## Lipids of sedentary female rat lung (reversed-phase LC-MS, negative mode)

Lungs were taken from 6-month-old female F344 rats that served as sedentary controls in an endurance training study. The controls stood on a stationary treadmill for 15 minutes a day, five days a week, for 8 weeks. Lipids were extracted from powdered tissue with isopropanol and profiled by untargeted reversed-phase LC-MS in negative ion mode.

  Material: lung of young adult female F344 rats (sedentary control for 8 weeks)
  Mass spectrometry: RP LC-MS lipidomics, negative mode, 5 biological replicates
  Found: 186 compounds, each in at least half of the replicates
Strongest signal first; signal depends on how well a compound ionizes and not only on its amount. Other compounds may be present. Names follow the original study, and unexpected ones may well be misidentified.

Rank,Molecule
1,PC 16:0_16:0
2,PC 32:1
3,PC 16:0_18:1
4,PE O-16:1/20:4
5,PE O-18:1/20:4
6,PC 16:0_18:2
7,SM 34:1;O2
8,PE 18:0_20:4
9,PC 16:0_20:4
10,PG 16:0_16:0
11,PE O-16:1/22:4
12,PG 16:0_18:1
13,PC 14:0_16:0
14,SM 42:2;O2
15,SM 42:1;O2
16,PE O-18:2/20:4 or PE O-16:1/22:5
17,PS 18:0_18:1
18,PC 18:0_20:4
19,PE O-16:2/18:0 or PE O-18:2/16:0
20,SM 40:1;O2
21,LPC 18:0
22,PI 18:0_20:4
23,PE O-18:1/22:4
24,PC 18:0_18:2
25,PC 16:0_20:1 or PC 18:0_18:1
26,PC 16:0_18:0
27,PG 16:0_18:2
28,PE 18:0_18:1
29,Cer 42:1;O2
30,PS 18:0_20:4
31,PE 18:0_22:4
32,LPC 16:0
33,PE 16:0_22:5 or PE 18:1_20:4
34,PE 16:0_20:4
35,PE O-18:1/18:1
36,Cer 42:2;O2
37,PE O-18:1/22:5
38,SM 42:3;O2
39,PC 14:0_18:2
40,SM 38:1;O2
41,PE 16:0_18:1
42,SM 40:2;O2
43,PE O-18:1/22:6 or PE O-22:7/18:0
44,PC 16:0_22:5 or PC 18:1_20:4
45,PS 18:0_22:4
46,Cer 34:1;O2
47,PE O-38:7
48,PC 18:1_18:2
49,PC 38:6
50,PG 16:0_20:4
51,PE 18:0_18:2
52,PE 16:0_22:4
53,PC O-16:0/16:1
54,SM 36:1;O2
55,PE O-18:2/18:1
56,PC 16:0_22:4
57,PE 16:0_18:2
58,Cer 40:1;O2
59,PC O-16:0_20:4
60,PE 18:1_18:1
61,PC O-16:1/20:4
62,PC O-16:0/16:0
63,PC O-18:1/16:0
64,PS 18:0_18:2
65,PG 18:0_18:2
66,PE 16:0_22:6
67,PS 18:0_22:5
68,PC 18:2_20:4
69,SM 34:0;O2
70,PS O-20:3/20:4
71,PS 18:0_22:6
72,PE 18:0_22:6
73,PG 18:1_20:4
74,PE O-40:8
75,PC 16:0_18:3
76,PE 18:1_18:2
77,Cholesterol sulfate
78,PC 18:2/18:2
79,PC 16:0_20:5
80,PC 16:1_18:2
81,PE O-16:1/22:5
82,PS O-18:3/22:4
83,PC 18:0_22:4
84,PC O-18:1/20:4
85,PE O-18:3_20:4
86,PE O-17:1_20:4
87,PE O-16:1_18:2
88,PE 18:0_20:3
89,PS O-20:3/22:4
90,PE O-16:1_20:3
91,PG 18:0_20:4
92,Cer 42:0;O2
93,PC 18:0_22:5
94,PE O-18:1/18:2
95,PC 18:0_20:3
96,LPE 18:0
97,PC 16:1_20:4
98,PE O-38:4
99,PI 18:1_20:4
100,PC 14:0_20:4
101,PG 18:2_18:2
102,PE O-39:5
103,LPC 18:2
104,Cer 38:1;O2
105,PI 16:0_20:4
106,PE 38:5
107,Cer 40:2;O2
108,LPC 18:1
109,PG 18:2_22:6
110,SM 36:0;O2
111,PC 16:0_22:5
112,PE O-18:2/18:2
113,LPC 20:4
114,PS 18:0_20:3
115,PC 20:4_20:4
116,PE O-16:0/22:4
117,PE O-18:1/20:1
118,PE 18:2_20:4
119,LPE 20:0
120,HexCer 42:1;O2
121,PE O-17:1/20:4
122,PG 18:1_22:6
123,PE 18:0_22:5
124,PE 16:0_18:0
125,PE 16:0_16:1
126,PE 38:1
127,PE O-18:0/22:4
128,PE O-18:2/22:4
129,PI 18:0_18:2
130,PE O-35:2
131,SM 41:2;O2
132,PE O-18:1/24:5
133,Cer 41:1;O2
134,HexCer 40:1;O2
135,LPE 16:0
136,SM 40:0;O3
137,PS 20:1_18:1
138,PE 18:1_22:0
139,PE O-18:1_20:4
140,PE 18:1_22:1
141,PG 16:0_22:4
142,PE 22:1_20:4
143,PE O-16:1/16:0
144,PE 16:0_20:5
145,PG 18:2_20:4
146,PC 18:0/18:0
147,SM 36:2;O2
148,PE O-16:1_16:1
149,PS 16:0_18:0
150,PE 20:4_22:0
151,PE O-18:1/16:0
152,PC 20:4_22:6
153,PE O-20:1/22:4
154,PC 18:1_22:0
155,PC 17:0_20:4
156,SM 43:1;O2
157,HexCer 42:2;O2
158,PC 18:1_20:1
159,SM 44:1;O2
160,PC 17:0_18:2
161,PG 16:0_20:5
162,PG 18:0_22:6
163,PG 22:6/22:6
164,PI 16:0_18:2
165,PS 18:1/20:4
166,CL 72:8
167,SM 44:2;O2
168,PI 18:1_18:2
169,PI 18:0_22:4
170,PE 16:1_18:2
171,LPE O-18:0
172,LPC 17:0
173,GM3 42:1;O2
174,PC 18:1_22:1
175,PE O-18:2_20:1
176,LPE O-15:0
177,PE O-16:1_20:4
178,PI 16:0_22:6
179,PI 18:0_18:1
180,PC 18:0_20:2
181,Cer 44:1;O2
182,PC 18:1_24:0
183,PE 17:0_20:4
184,PI 18:1_18:1
185,Cer 42:0;O3
186,PC O-34:1

Dipalmitoyl phosphatidylcholine (PC 16:0_16:0) ranks first, and PC 32:1, PC 14:0_16:0 and disaturated PG 16:0_16:0 are also near the top. These are hallmark lipids of pulmonary surfactant. Arachidonate-containing ether PE (plasmalogen) species are also prominent among the membrane lipids.